# Transcriptional factor-related protein (PP_0173) in Pseudomonas putida

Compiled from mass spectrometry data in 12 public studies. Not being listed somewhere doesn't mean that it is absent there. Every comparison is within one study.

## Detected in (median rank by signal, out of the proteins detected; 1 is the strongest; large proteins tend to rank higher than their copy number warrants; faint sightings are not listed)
  cultured cells | #1000 of 2000 (11 studies, middle half 840 to 1100)

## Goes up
  Pseudomonas putida KT2440 cells in early exponential growth | 30 mM NaF vs no NaF in PP_3125 deletion | 3.6× (n=3)
  Pseudomonas putida KT2440 cells in early exponential growth | 0.2 mM NaF vs no NaF in crcB deletion | 2× (n=3)

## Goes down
  engineered Pseudomonas putida KT2440 strain 2162 cells | fleQ deletion vs parent strain | quantified only in parent 2162 (n=4)
  engineered Pseudomonas putida KT2440 strain 2162 cells | gacA deletion vs parent strain | quantified only in parent 2162 (n=4)
  cells of engineered Pseudomonas putida KT2440 strains | evolved strain LSM1 vs parental strain JE3692, both in high sugar mixture medium | quantified only in Parental sugar mix (n=4)
  Pseudomonas putida KT2440 engineered strain 2595 | 48 h vs 8 h in tubes | 1.7× (n=3)
  Pseudomonas putida KT2440 CRISPRi strains engineered for isoprenol production | CRISPRi PP_0751+PP_0814+PP_4189 vs control strain | 2.7× (n=3)